Flavobacterium johnsoniae Fjoh_1638 Hypothetical lipoprotein

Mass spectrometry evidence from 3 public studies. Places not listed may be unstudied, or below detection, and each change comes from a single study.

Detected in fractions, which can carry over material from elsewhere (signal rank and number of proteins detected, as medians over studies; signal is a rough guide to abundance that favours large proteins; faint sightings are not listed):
cultured cells, outer membrane — rank 47 of 1800 (1 study)
cultured cells, membranes — rank 150 of 1700 (2 studies, 20 to 270)
cultured cells, soluble fraction — rank 670 of 2400 (1 study)